== 4-hydroxyphenylpyruvate dioxygenase (Hpd) in Drosophila melanogaster ==

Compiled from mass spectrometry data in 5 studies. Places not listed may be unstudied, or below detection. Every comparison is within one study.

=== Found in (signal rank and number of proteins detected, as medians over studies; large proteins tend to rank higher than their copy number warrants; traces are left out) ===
- head [no. 640 of 5100 (2 studies, 320 to 960)]
- prepupa [no. 820 of 6900 (1 study)]
- larva [no. 870 of 5100 (2 studies, 640 to 1100)]
- whole body [no. 1200 of 4300 (2 studies, 820 to 1500)]

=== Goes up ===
- heterozygous dilp1 mutation vs mtDNA mutator alone — whole third instar Drosophila melanogaster larvae — 1.9-fold (n=4)

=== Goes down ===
- Lsp2 RNAi vs lacZ RNAi control — adult female Drosophila melanogaster at day 4 — 2.8-fold (n=6)